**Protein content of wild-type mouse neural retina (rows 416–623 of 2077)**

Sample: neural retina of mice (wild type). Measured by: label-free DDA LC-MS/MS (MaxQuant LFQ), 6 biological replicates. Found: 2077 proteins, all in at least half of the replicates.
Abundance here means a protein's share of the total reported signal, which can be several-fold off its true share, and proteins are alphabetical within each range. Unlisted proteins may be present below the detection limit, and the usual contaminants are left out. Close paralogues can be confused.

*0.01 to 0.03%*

| Gene name | Protein |
| --- | --- |
| Aak1 | AP2-associated protein kinase 1 |
| Abat | 4-aminobutyrate aminotransferase, mitochondrial |
| Acin1 | Apoptotic chromatin condensation inducer in the nucleus |
| Acot7 | Cytosolic acyl coenzyme A thioester hydrolase |
| Actr3 | Actin-related protein 3 |
| Adh5 | Alcohol dehydrogenase class-3 |
| Ahcyl1 | S-adenosylhomocysteine hydrolase-like protein 1 |
| Ak1 | Adenylate kinase isoenzyme 1 |
| Akr1a1 | Aldo-keto reductase family 1 member A1 |
| Akr1b1 | Aldo-keto reductase family 1 member B1 |
| Aldh5a1 | Succinate-semialdehyde dehydrogenase, mitochondrial |
| Aldh9a1 | 4-trimethylaminobutyraldehyde dehydrogenase |
| Anxa6 | Annexin A6 |
| Ap1b1 | AP-1 complex subunit beta-1 |
| Apex1 | DNA repair nuclease/redox regulator APEX1 |
| Api5 | Apoptosis inhibitor 5 |
| Arhgdia | Rho GDP-dissociation inhibitor 1 |
| Atp1b3 | Sodium/potassium-transporting ATPase subunit beta-3 |
| Atp2b2 | Plasma membrane calcium-transporting ATPase 2 |
| Atp5f1d | ATP synthase F(1) complex subunit delta, mitochondrial |
| Atp5f1e | ATP synthase F(1) complex subunit epsilon, mitochondrial |
| Atp5mg | ATP synthase F(0) complex subunit g, mitochondrial |
| Atp6v1d | V-type proton ATPase subunit D |
| Atp6v1g1 | V-type proton ATPase subunit G 1 |
| Auh | Methylglutaconyl-CoA hydratase, mitochondrial |
| Bpnt1 | 3'(2'),5'-bisphosphate nucleotidase 1 |
| C2cd2l | Phospholipid transfer protein C2CD2L |
| Cap1 | Adenylyl cyclase-associated protein 1 |
| Capza2 | F-actin-capping protein subunit alpha-2 |
| Capzb | F-actin-capping protein subunit beta |
| Ccar2 | Cell cycle and apoptosis regulator protein 2 |
| Chchd3 | MICOS complex subunit Mic19 |
| Cirbp | Cold-inducible RNA-binding protein |
| Cltb | Clathrin light chain B |
| Cmpk1 | UMP-CMP kinase |
| Coro1c | Coronin-1C |
| Cox5a | Cytochrome c oxidase subunit 5A, mitochondrial |
| Cox5b | Cytochrome c oxidase subunit 5B, mitochondrial |
| Cox6a1 | Cytochrome c oxidase subunit 6A1, mitochondrial |
| Cox7a2 | Cytochrome c oxidase subunit 7A2, mitochondrial |
| Cp | Ceruloplasmin |
| Csnk2a1 | Casein kinase II subunit alpha |
| Ctnnb1 | Catenin beta-1 |
| Cyb5b | Cytochrome b5 type B |
| Dcps | m7GpppX diphosphatase |
| Dctn1 | Dynactin subunit 1 |
| Ddx3x/D1Pas1 | ATP-dependent RNA helicase DDX3X |
| Dek | Protein DEK |
| Dhx15 | ATP-dependent RNA helicase DHX15 |
| Dlg2 | Disks large homolog 2 |
| Dlst | Dihydrolipoyllysine-residue succinyltransferase component of 2-oxoglutarate dehydrogenase complex, mitochondrial |
| Dnm3 | Dynamin-3 |
| Dnpep | Aspartyl aminopeptidase |
| Eef1a2 | Elongation factor 1-alpha 2 |
| Eef1d | Elongation factor 1-delta |
| Eftud2 | 116 kDa U5 small nuclear ribonucleoprotein component |
| Eif2s3x/Eif2s3y | Eukaryotic translation initiation factor 2 subunit 3, X-linked |
| Eif4a2 | Eukaryotic initiation factor 4A-II |
| Eif4a3 | Eukaryotic initiation factor 4A-III |
| Eif4h | Eukaryotic translation initiation factor 4H |
| Eprs1 | Bifunctional glutamate/proline--tRNA ligase |
| Erlin2 | Erlin-2 |
| Fam98b | Protein FAM98B |
| Farsb | Phenylalanine--tRNA ligase beta subunit |
| Fasn | Fatty acid synthase |
| Fh | Fumarate hydratase, mitochondrial |
| G6pdx | Glucose-6-phosphate 1-dehydrogenase X |
| Glod4 | Glyoxalase domain-containing protein 4 |
| Gphn | Gephyrin |
| Gpx4 | Phospholipid hydroperoxide glutathione peroxidase GPX4 |
| Gsr | Glutathione reductase, mitochondrial |
| Gstm1 | Glutathione S-transferase Mu 1 |
| H1-4 | Histone H1.4 |
| Hacd3 | Very-long-chain (3R)-3-hydroxyacyl-CoA dehydratase 3 |
| Hagh | Hydroxyacylglutathione hydrolase, mitochondrial |
| Hdgfl3 | Hepatoma-derived growth factor-related protein 3 |
| Hibadh | 3-hydroxyisobutyrate dehydrogenase, mitochondrial |
| Hmgn1 | Non-histone chromosomal protein HMG-14 |
| Hnrnph2 | Heterogeneous nuclear ribonucleoprotein H2 |
| Hspa12a | Heat shock 70 kDa protein 12A |
| Hspe1 | 10 kDa heat shock protein, mitochondrial |
| Ina | Alpha-internexin |
| Khdrbs1 | KH domain-containing, RNA-binding, signal transduction-associated protein 1 |
| Kif5b | Kinesin-1 heavy chain |
| Kpnb1 | Importin subunit beta-1 |
| Lasp1 | LIM and SH3 domain protein 1 |
| Lgalsl | Galectin-related protein |
| Lin7a | Protein lin-7 homolog A |
| Lmna | Prelamin-A/C |
| Luc7l2 | Putative RNA-binding protein Luc7-like 2 |
| Map1a | Microtubule-associated protein 1A |
| Mapk1 | Mitogen-activated protein kinase 1 |
| Mapre3 | Microtubule-associated protein RP/EB family member 3 |
| Me1 | NADP-dependent malic enzyme |
| Mgarp | Protein MGARP |
| Msi1 | RNA-binding protein Musashi homolog 1 |
| Myo5a | Unconventional myosin-Va |
| Myo6 | Unconventional myosin-VI |
| Nap1l1 | Nucleosome assembly protein 1-like 1 |
| Napa | Alpha-soluble NSF attachment protein |
| Ndufa12 | NADH dehydrogenase [ubiquinone] 1 alpha subcomplex subunit 12 |
| Ndufa8 | NADH dehydrogenase [ubiquinone] 1 alpha subcomplex subunit 8 |
| Ndufs2 | NADH dehydrogenase [ubiquinone] iron-sulfur protein 2, mitochondrial |
| Ndufs3 | NADH dehydrogenase [ubiquinone] iron-sulfur protein 3, mitochondrial |
| Nfasc | Neurofascin |
| Nipsnap2 | Protein NipSnap homolog 2 |
| Oat | Ornithine aminotransferase, mitochondrial |
| Otub1 | Ubiquitin thioesterase OTUB1 |
| Pcbp2 | Poly(rC)-binding protein 2 |
| Pcp4 | Calmodulin regulator protein PCP4 |
| Pdia4 | Protein disulfide-isomerase A4 |
| Pdxk | Pyridoxal kinase |
| Pfas | Phosphoribosylformylglycinamidine synthase |
| Pfn1 | Profilin-1 |
| Pfn2 | Profilin-2 |
| Pgd | 6-phosphogluconate dehydrogenase, decarboxylating |
| Pitpna | Phosphatidylinositol transfer protein alpha isoform |
| Pitpnm1 | Membrane-associated phosphatidylinositol transfer protein 1 |
| Ppme1 | Protein phosphatase methylesterase 1 |
| Ppp1ca | Serine/threonine-protein phosphatase PP1-alpha catalytic subunit |
| Ppp1r7 | Protein phosphatase 1 regulatory subunit 7 |
| Ppp3ca | Protein phosphatase 3 catalytic subunit alpha |
| Prdx3 | Thioredoxin-dependent peroxide reductase, mitochondrial |
| Prkaca | cAMP-dependent protein kinase catalytic subunit alpha |
| Prkca | Protein kinase C alpha type |
| Prkcsh | Glucosidase 2 subunit beta |
| Prpf8 | Pre-mRNA-processing-splicing factor 8 |
| Psma1 | Proteasome subunit alpha type-1 |
| Psma5 | Proteasome subunit alpha type-5 |
| Psma6 | Proteasome subunit alpha type-6 |
| Psmb1 | Proteasome subunit beta type-1 |
| Psmb5 | Proteasome subunit beta type-5 |
| Psmc5 | 26S proteasome regulatory subunit 8 |
| Psmd2 | 26S proteasome non-ATPase regulatory subunit 2 |
| Pspc1 | Paraspeckle component 1 |
| Ptbp2 | Polypyrimidine tract-binding protein 2 |
| Rab11b/Rab11a | Ras-related protein Rab-11B |
| Rab2a | Ras-related protein Rab-2A |
| Rac1/Rac2 | Ras-related C3 botulinum toxin substrate 1 |
| Rbm39 | RNA-binding protein 39 |
| Rcn2 | Reticulocalbin-2 |
| Reep6 | Receptor expression-enhancing protein 6 |
| Rhoa | Transforming protein RhoA |
| Rnh1 | Ribonuclease inhibitor |
| Rpl10a | Large ribosomal subunit protein uL1 |
| Rpl11 | Large ribosomal subunit protein uL5 |
| Rplp2 | Large ribosomal subunit protein P2 |
| Rpn1 | Dolichyl-diphosphooligosaccharide--protein glycosyltransferase subunit 1 |
| Rps14 | Small ribosomal subunit protein uS11 |
| Rps20 | Small ribosomal subunit protein uS10 |
| Rps27 | Small ribosomal subunit protein eS27 |
| Rps3a | Small ribosomal subunit protein eS1 |
| Rtn1 | Reticulon-1 |
| Rtn3 | Reticulon-3 |
| Ruvbl2 | RuvB-like 2 |
| Sae1 | SUMO-activating enzyme subunit 1 |
| Safb | Scaffold attachment factor B1 |
| Sarnp | SAP domain-containing ribonucleoprotein |
| Sars1 | Serine--tRNA ligase, cytoplasmic |
| Scamp1 | Secretory carrier-associated membrane protein 1 |
| Sdhb | Succinate dehydrogenase [ubiquinone] iron-sulfur subunit, mitochondrial |
| Sec22b | Vesicle-trafficking protein SEC22b |
| Selenbp1/Selenbp2 | Methanethiol oxidase |
| Septin11 | Septin-11 |
| Septin5 | Septin-5 |
| Septin8 | Septin-8 |
| Set | Protein SET |
| Sf3a1 | Splicing factor 3A subunit 1 |
| Sf3b1 | Splicing factor 3B subunit 1 |
| Sf3b3 | Splicing factor 3B subunit 3 |
| Sfxn3 | Sideroflexin-3 |
| Slc16a1 | Monocarboxylate transporter 1 |
| Slc25a22 | Mitochondrial glutamate carrier 1 |
| Smc1a | Structural maintenance of chromosomes protein 1A |
| Smc3 | Structural maintenance of chromosomes protein 3 |
| Snrnp200 | U5 small nuclear ribonucleoprotein 200 kDa helicase |
| Snrnp70 | U1 small nuclear ribonucleoprotein 70 kDa |
| Snrpb/Snrpn | Small nuclear ribonucleoprotein-associated protein B |
| Snrpd3 | Small nuclear ribonucleoprotein Sm D3 |
| Spr | Sepiapterin reductase |
| Stmn1 | Stathmin |
| Sub1 | Activated RNA polymerase II transcriptional coactivator p15 |
| Suclg1 | Succinate--CoA ligase [ADP/GDP-forming] subunit alpha, mitochondrial |
| Sv2b | Synaptic vesicle glycoprotein 2B |
| Synpr | Synaptoporin |
| Tagln3 | Transgelin-3 |
| Tf | Serotransferrin |
| Thop1 | Thimet oligopeptidase |
| Thy1 | Thy-1 membrane glycoprotein |
| Tnr | Tenascin-R |
| Tomm70 | Mitochondrial import receptor subunit TOM70 |
| Top2b | DNA topoisomerase 2-beta |
| Tsn | Translin |
| Tuba4a | Tubulin alpha-4A chain |
| Tubb4a | Tubulin beta-4A chain |
| Tulp1 | Tubby-related protein 1 |
| Uba2 | SUMO-activating enzyme subunit 2 |
| Ube2n | Ubiquitin-conjugating enzyme E2 N |
| Ube2v1 | Ubiquitin-conjugating enzyme E2 variant 1 |
| Uqcrb | Cytochrome b-c1 complex subunit 7 |
| Uqcrfs1 | Cytochrome b-c1 complex subunit Rieske, mitochondrial |
| Uqcrh | Cytochrome b-c1 complex subunit 6, mitochondrial |
| Uqcrq | Cytochrome b-c1 complex subunit 8 |
| Usp5 | Ubiquitin carboxyl-terminal hydrolase 5 |
| Vapb | Vesicle-associated membrane protein-associated protein B |
| Vps35 | Vacuolar protein sorting-associated protein 35 |
| Vsnl1 | Visinin-like protein 1 |
| Yars1 | Tyrosine--tRNA ligase, cytoplasmic |